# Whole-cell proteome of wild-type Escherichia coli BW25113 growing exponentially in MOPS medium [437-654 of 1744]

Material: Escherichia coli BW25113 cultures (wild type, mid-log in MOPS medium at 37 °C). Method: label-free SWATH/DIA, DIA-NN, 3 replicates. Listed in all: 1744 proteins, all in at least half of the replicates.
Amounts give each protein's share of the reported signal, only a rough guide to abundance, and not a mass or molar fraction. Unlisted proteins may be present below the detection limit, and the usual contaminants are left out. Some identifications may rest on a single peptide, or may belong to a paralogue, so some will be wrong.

ilvD (Dihydroxy-acid dehydratase) [P05791]: 0.04%; cspG/cspA (Cold shock-like protein CspG) [P0A978]: 0.04%; greA (Transcription elongation factor GreA) [P0A6W5]: 0.04%; malP (Maltodextrin phosphorylase) [P00490]: 0.039%; damX (Cell division protein DamX) [P11557]: 0.039%; pyrH (Uridylate kinase) [P0A7E9]: 0.039%; ghrB (Glyoxylate/hydroxypyruvate reductase B) [P37666]: 0.039%; trpGD (Bifunctional protein TrpGD) [P00904]: 0.039%; mlaC (Intermembrane phospholipid transport system binding protein MlaC) [P0ADV7]: 0.039%; mprA (Transcriptional repressor MprA) [P0ACR9]: 0.039%; prmB (Ribosomal protein uL3 glutamine methyltransferase) [P39199]: 0.039%; nuoB (NADH-quinone oxidoreductase subunit B) [P0AFC7]: 0.039%; frmA (S-(hydroxymethyl)glutathione dehydrogenase) [P25437]: 0.039%; yhbY (RNA-binding protein YhbY) [P0AGK4]: 0.038%; dacA (D-alanyl-D-alanine carboxypeptidase DacA) [P0AEB2]: 0.038%; elaB (Protein ElaB) [P0AEH5]: 0.038%; dapB (4-hydroxy-tetrahydrodipicolinate reductase) [P04036]: 0.038%; yeiP (Elongation factor P-like protein) [P0A6N8]: 0.038%; ilvI (Acetolactate synthase isozyme 3 large subunit) [P00893]: 0.038%; trpC (Tryptophan biosynthesis protein TrpCF) [P00909]: 0.038%.
hemB (Delta-aminolevulinic acid dehydratase) [P0ACB2]: 0.038%; tyrS (Tyrosine--tRNA ligase) [P0AGJ9]: 0.037%; proQ (RNA chaperone ProQ) [P45577]: 0.037%; pepB (Peptidase B) [P37095]: 0.037%; rdgC (Recombination-associated protein RdgC) [P36767]: 0.037%; yebC (Probable transcriptional regulatory protein YebC) [P0A8A0]: 0.037%; cnoX (Chaperedoxin) [P77395]: 0.037%; prlC (Oligopeptidase A) [P27298]: 0.037%; glf (UDP-galactopyranose mutase) [P37747]: 0.037%; tsx (Nucleoside-specific channel-forming protein Tsx) [P0A927]: 0.037%; ribC (Riboflavin synthase) [P0AFU8]: 0.037%; sdhD (Succinate dehydrogenase hydrophobic membrane anchor subunit) [P0AC44]: 0.037%; rfbD (dTDP-4-dehydrorhamnose reductase) [P37760]: 0.036%; mtnN (5'-methylthioadenosine/S-adenosylhomocysteine nucleosidase) [P0AF12]: 0.036%; maeB (NADP-dependent malic enzyme) [P76558]: 0.036%; ygfZ (tRNA-modifying protein YgfZ) [P0ADE8]: 0.036%; solA (N-methyl-L-tryptophan oxidase) [P40874]: 0.036%; wbbI (Beta-1,6-galactofuranosyltransferase WbbI) [P37749]: 0.036%; ydiJ (D-2-hydroxyglutarate dehydrogenase) [P77748]: 0.036%; zapG (Z-ring associated protein G) [P0ADW3]: 0.036%.
gcvP (Glycine dehydrogenase (decarboxylating)) [P33195]: 0.036%; borD (Prophage lipoprotein Bor homolog) [P77330]: 0.036%; suhB (Nus factor SuhB) [P0ADG4]: 0.035%; phoP (Transcriptional regulatory protein PhoP) [P23836]: 0.035%; dcyD (D-cysteine desulfhydrase) [P76316]: 0.035%; yggE (Uncharacterized protein YggE) [P0ADS6]: 0.035%; yfiF (Uncharacterized tRNA/rRNA methyltransferase YfiF) [P0AGJ5]: 0.035%; hldE (Bifunctional protein HldE) [P76658]: 0.034%; aroF (Phospho-2-dehydro-3-deoxyheptonate aldolase, Tyr-sensitive) [P00888]: 0.034%; pgm (Phosphoglucomutase) [P36938]: 0.034%; yaeH (UPF0325 protein YaeH) [P62768]: 0.034%; yggX (Probable Fe(2+)-trafficking protein) [P0A8P3]: 0.034%; glgA (Glycogen synthase) [P0A6U8]: 0.034%; slp (Outer membrane protein Slp) [P37194]: 0.034%; nuoF (NADH-quinone oxidoreductase subunit F) [P31979]: 0.034%; nusB (Transcription antitermination protein NusB) [P0A780]: 0.034%; ndh (Type II NADH:quinone oxidoreductase) [P00393]: 0.034%; gnsB (Protein GnsB) [P77695]: 0.033%; pyrF (Orotidine 5'-phosphate decarboxylase) [P08244]: 0.033%; dld (Quinone-dependent D-lactate dehydrogenase) [P06149]: 0.033%.
aroA (3-phosphoshikimate 1-carboxyvinyltransferase) [P0A6D3]: 0.033%; gyrB (DNA gyrase subunit B) [P0AES6]: 0.033%; rhlB (ATP-dependent RNA helicase RhlB) [P0A8J8]: 0.033%; trmB (tRNA (guanine-N(7)-)-methyltransferase) [P0A8I5]: 0.033%; argC (N-acetyl-gamma-glutamyl-phosphate reductase) [P11446]: 0.033%; pepQ (Xaa-Pro dipeptidase) [P21165]: 0.033%; miaB (tRNA-2-methylthio-N(6)-dimethylallyladenosine synthase) [P0AEI1]: 0.033%; rodZ (Cytoskeleton protein RodZ) [P27434]: 0.033%; rplW (Large ribosomal subunit protein uL23) [P0ADZ0]: 0.032%; ybeZ (PhoH-like protein) [P0A9K3]: 0.032%; gadA/gadB (Glutamate decarboxylase alpha) [P69908]: 0.032%; hdhA (7alpha-hydroxysteroid dehydrogenase) [P0AET8]: 0.032%; ygiW (Protein YgiW) [P0ADU5]: 0.032%; ppiD (Periplasmic chaperone PpiD) [P0ADY1]: 0.032%; panC (Pantothenate synthetase) [P31663]: 0.032%; dcp (Dipeptidyl carboxypeptidase) [P24171]: 0.032%; tolC (Outer membrane protein TolC) [P02930]: 0.032%; ilvN (Acetolactate synthase isozyme 1 small subunit) [P0ADF8]: 0.032%; rbsB (Ribose import binding protein RbsB) [P02925]: 0.031%; bglA (6-phospho-beta-glucosidase BglA) [Q46829]: 0.031%.
speD (S-adenosylmethionine decarboxylase proenzyme) [P0A7F6]: 0.031%; prfC (Peptide chain release factor RF3) [P0A7I4]: 0.031%; cysS (Cysteine--tRNA ligase) [P21888]: 0.031%; rnr (Ribonuclease R) [P21499]: 0.031%; ygaM (Uncharacterized protein YgaM) [P0ADQ7]: 0.031%; ackA (Acetate kinase) [P0A6A3]: 0.031%; lysP (Lysine-specific permease LysP) [P25737]: 0.031%; glnG (DNA-binding transcriptional regulator NtrC) [P0AFB8]: 0.031%; der (GTPase Der) [P0A6P5]: 0.03%; nuoE (NADH-quinone oxidoreductase subunit E) [P0AFD1]: 0.03%; fre (NAD(P)H-flavin reductase) [P0AEN1]: 0.03%; secD (Protein translocase subunit SecD) [P0AG90]: 0.03%; acs (Acetyl-coenzyme A synthetase) [P27550]: 0.03%; ybcJ (Putative RNA-binding protein YbcJ) [P0AAS7]: 0.03%; rcsB (Transcriptional regulatory protein RcsB) [P0DMC7]: 0.03%; dnaJ (Chaperone protein DnaJ) [P08622]: 0.03%; msrC (Free methionine-R-sulfoxide reductase) [P76270]: 0.03%; pepA (Cytosol aminopeptidase) [P68767]: 0.03%; gcvT (Aminomethyltransferase) [P27248]: 0.03%; sdhC (Succinate dehydrogenase cytochrome b556 subunit) [P69054]: 0.03%.
livG (High-affinity branched-chain amino acid transport ATP-binding protein LivG) [P0A9S7]: 0.03%; degQ (Periplasmic pH-dependent serine endoprotease DegQ) [P39099]: 0.03%; poxB (Pyruvate dehydrogenase [ubiquinone]) [P07003]: 0.03%; proA (Gamma-glutamyl phosphate reductase) [P07004]: 0.03%; livF (High-affinity branched-chain amino acid transport ATP-binding protein LivF) [P22731]: 0.03%; nuoA (NADH-quinone oxidoreductase subunit A) [P0AFC3]: 0.03%; kdsB (3-deoxy-manno-octulosonate cytidylyltransferase) [P04951]: 0.029%; yfgD (Uncharacterized protein YfgD) [P76569]: 0.029%; deoB (Phosphopentomutase) [P0A6K6]: 0.029%; ppiC (Peptidyl-prolyl cis-trans isomerase C) [P0A9L5]: 0.029%; yccU (Uncharacterized protein YccU) [P75874]: 0.029%; selD (Selenide, water dikinase) [P16456]: 0.029%; eptC (Phosphoethanolamine transferase EptC) [P0CB39]: 0.029%; hisH (Imidazole glycerol phosphate synthase subunit HisH) [P60595]: 0.029%; gshB (Glutathione synthetase) [P04425]: 0.028%; nfsB (Oxygen-insensitive NAD(P)H nitroreductase) [P38489]: 0.028%; potF (Putrescine-binding periplasmic protein PotF) [P31133]: 0.028%; trkG/clpB (Trk system potassium uptake protein TrkG) [P23849]: 0.028%; ydjA (Putative NAD(P)H nitroreductase YdjA) [P0ACY1]: 0.028%; ffh (Signal recognition particle protein) [P0AGD7]: 0.028%.
metH (Methionine synthase) [P13009]: 0.028%; hisS (Histidine--tRNA ligase) [P60906]: 0.028%; yicC (Endoribonuclease YicC) [P23839]: 0.028%; avtA (Valine--pyruvate aminotransferase) [P09053]: 0.028%; gstB (Glutathione S-transferase GstB) [P0ACA7]: 0.028%; dcrB (Inner membrane lipoprotein DcrB) [P0AEE1]: 0.028%; argS (Arginine--tRNA ligase) [P11875]: 0.027%; secA (Protein translocase subunit SecA) [P10408]: 0.027%; yhfA (Protein YhfA) [P0ADX1]: 0.027%; bamB (Outer membrane protein assembly factor BamB) [P77774]: 0.027%; msrB (Peptide methionine sulfoxide reductase MsrB) [P0A746]: 0.027%; bamE (Outer membrane protein assembly factor BamE) [P0A937]: 0.027%; ybjP (Uncharacterized lipoprotein YbjP) [P75818]: 0.027%; raiA (Ribosome-associated inhibitor A) [P0AD49]: 0.027%; yghU (Disulfide-bond oxidoreductase YghU) [Q46845]: 0.027%; hcxB (Hydroxycarboxylate dehydrogenase B) [P30178]: 0.027%; map (Methionine aminopeptidase) [P0AE18]: 0.027%; acnA (Aconitate hydratase A) [P25516]: 0.027%; deaD (ATP-dependent RNA helicase DeaD) [P0A9P6]: 0.027%; dacC (D-alanyl-D-alanine carboxypeptidase DacC) [P08506]: 0.026%.
fur (Ferric uptake regulation protein) [P0A9A9]: 0.026%; ybgI (GTP cyclohydrolase 1 type 2 homolog) [P0AFP6]: 0.026%; azoR (FMN-dependent NADH:quinone oxidoreductase) [P41407]: 0.026%; smpB (SsrA-binding protein) [P0A832]: 0.026%; speB (Agmatinase) [P60651]: 0.026%; argE (Acetylornithine deacetylase) [P23908]: 0.026%; ygiN (Probable quinol monooxygenase YgiN) [P0ADU2]: 0.026%; metAS (Homoserine O-succinyltransferase) [P07623]: 0.026%; plsB (Glycerol-3-phosphate acyltransferase) [P0A7A7]: 0.026%; proC (Pyrroline-5-carboxylate reductase) [P0A9L8]: 0.025%; hxpB (Hexitol phosphatase B) [P77247]: 0.025%; pckA (Phosphoenolpyruvate carboxykinase (ATP)) [P22259]: 0.025%; clpA (ATP-dependent Clp protease ATP-binding subunit ClpA) [P0ABH9]: 0.025%; btuB (Vitamin B12 transporter BtuB) [P06129]: 0.025%; pdxB (Erythronate-4-phosphate dehydrogenase) [P05459]: 0.025%; hslO (33 kDa chaperonin) [P0A6Y5]: 0.025%; def (Peptide deformylase) [P0A6K3]: 0.025%; ydgA (Protein YdgA) [P77804]: 0.025%; yihI (Der GTPase-activating protein YihI) [P0A8H6]: 0.025%; ydhR (Putative monooxygenase YdhR) [P0ACX3]: 0.025%.
allR (HTH-type transcriptional repressor AllR) [P0ACN4]: 0.024%; hemY (Protein HemY) [P0ACB7]: 0.024%; udp (Uridine phosphorylase) [P12758]: 0.024%; rpe (Ribulose-phosphate 3-epimerase) [P0AG07]: 0.024%; uspF (Universal stress protein F) [P37903]: 0.024%; pdxH (Pyridoxine/pyridoxamine 5'-phosphate oxidase) [P0AFI7]: 0.024%; gloA (Lactoylglutathione lyase) [P0AC81]: 0.024%; gcd (Quinoprotein glucose dehydrogenase) [P15877]: 0.024%; yhgF (Protein YhgF) [P46837]: 0.024%; aroH (Phospho-2-dehydro-3-deoxyheptonate aldolase, Trp-sensitive) [P00887]: 0.023%; slyA (Transcriptional regulator SlyA) [P0A8W2]: 0.023%; pstS (Phosphate-binding protein PstS) [P0AG82]: 0.023%; lolB (Outer-membrane lipoprotein LolB) [P61320]: 0.023%; secG (Protein-export membrane protein SecG) [P0AG99]: 0.023%; nuoI (NADH-quinone oxidoreductase subunit I) [P0AFD6]: 0.023%; yoaB (RutC family protein YoaB) [P0AEB7]: 0.023%; malE (Maltose/maltodextrin-binding periplasmic protein) [P0AEX9]: 0.023%; maeA (NAD-dependent malic enzyme) [P26616]: 0.023%; hflK (Modulator of FtsH protease HflK) [P0ABC7]: 0.023%; yceH (UPF0502 protein YceH) [P29217]: 0.023%.
secE (Protein translocase subunit SecE) [P0AG96]: 0.023%; prc (Tail-specific protease) [P23865]: 0.023%; yeeZ (Protein YeeZ) [P0AD12]: 0.022%; tsuB (Putative sulfur carrier protein TsuB) [P33014]: 0.022%; srmB (ATP-dependent RNA helicase SrmB) [P21507]: 0.022%; obgE (GTPase ObgE/CgtA) [P42641]: 0.022%; lptD (LPS-assembly protein LptD) [P31554]: 0.022%; rdgB (dITP/XTP pyrophosphatase) [P52061]: 0.022%; mpl (UDP-N-acetylmuramate--L-alanyl-gamma-D-glutamyl-meso-2,6-diaminoheptandioate ligase) [P37773]: 0.022%; yceD (Large ribosomal RNA subunit accumulation protein YceD) [P0AB28]: 0.022%; menB (1,4-dihydroxy-2-naphthoyl-CoA synthase) [P0ABU0]: 0.022%; hpf (Ribosome hibernation promoting factor) [P0AFX0]: 0.022%; ycdY (Chaperone protein YcdY) [P75915]: 0.021%; hisA (1-(5-phosphoribosyl)-5-[(5-phosphoribosylamino)methylideneamino] imidazole-4-carboxamide isomerase) [P10371]: 0.021%; yfcE (Phosphodiesterase YfcE) [P67095]: 0.021%; mukB (Chromosome partition protein MukB) [P22523]: 0.021%; ubiE (Ubiquinone/menaquinone biosynthesis C-methyltransferase UbiE) [P0A887]: 0.021%; purK (N5-carboxyaminoimidazole ribonucleotide synthase) [P09029]: 0.021%; narL (Nitrate/nitrite response regulator protein NarL) [P0AF28]: 0.021%; glgC (Glucose-1-phosphate adenylyltransferase) [P0A6V1]: 0.021%.
mglB (D-galactose/methyl-galactoside binding periplasmic protein MglB) [P0AEE5]: 0.021%; metB (Cystathionine gamma-synthase) [P00935]: 0.021%; ispB (Octaprenyl diphosphate synthase) [P0AD57]: 0.021%; parC (DNA topoisomerase 4 subunit A) [P0AFI2]: 0.021%; ompR (DNA-binding dual transcriptional regulator OmpR) [P0AA16]: 0.021%; gmhB (D-glycero-beta-D-manno-heptose-1,7-bisphosphate 7-phosphatase) [P63228]: 0.021%; glnP (Glutamine transport system permease protein GlnP) [P0AEQ6]: 0.021%; yggL (Uncharacterized protein YggL) [P38521]: 0.021%; nagE (PTS system N-acetylglucosamine-specific EIICBA component) [P09323]: 0.021%; acrB (Multidrug efflux pump subunit AcrB) [P31224]: 0.021%; ibaG (Acid stress protein IbaG) [P0A9W6]: 0.021%; yggT (Uncharacterized protein YggT) [P64564]: 0.021%; orn (Oligoribonuclease) [P0A784]: 0.021%; proXp-y (Multifunctional Ser/Thr-tRNA deacylase ProXp-y) [P64483]: 0.021%; ivy (Inhibitor of vertebrate lysozyme) [P0AD59]: 0.02%; rraB (Regulator of ribonuclease activity B) [P0AF90]: 0.02%; ycdX (Probable phosphatase YcdX) [P75914]: 0.02%; rimO (Ribosomal protein uS12 methylthiotransferase RimO) [P0AEI4]: 0.02%.